== Fnbp1 Formin-binding protein 1 isoform X7, Mesocricetus auratus ==

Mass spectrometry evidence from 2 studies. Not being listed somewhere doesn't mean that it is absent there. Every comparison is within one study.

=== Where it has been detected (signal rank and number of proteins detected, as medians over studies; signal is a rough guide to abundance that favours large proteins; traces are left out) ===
- inferior colliculus — #2600 of 5000 (1 study)
- BHK-21 cells — #3300 of 7000 (1 study)

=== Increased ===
- hamster BHK-21 fibroblast cells | 4 °C cold exposure vs 37 °C | 1.4x (n=4)